gars1 – Glycine--tRNA ligase, Xenopus tropicalis

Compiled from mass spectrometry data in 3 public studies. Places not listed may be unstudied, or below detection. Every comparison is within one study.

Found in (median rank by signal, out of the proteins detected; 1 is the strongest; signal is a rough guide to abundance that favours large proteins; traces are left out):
  toe tip [#440 of 2300 (1 study)]
  stratum corneum [#180 of 290 (1 study)]
  back skin [#490 of 2100 (1 study)]
  toe tip with claw [#560 of 2100 (1 study)]

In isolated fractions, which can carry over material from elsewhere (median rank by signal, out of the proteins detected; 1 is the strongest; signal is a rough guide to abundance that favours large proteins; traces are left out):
  skin, stratum corneum [#240 of 1200 (1 study)]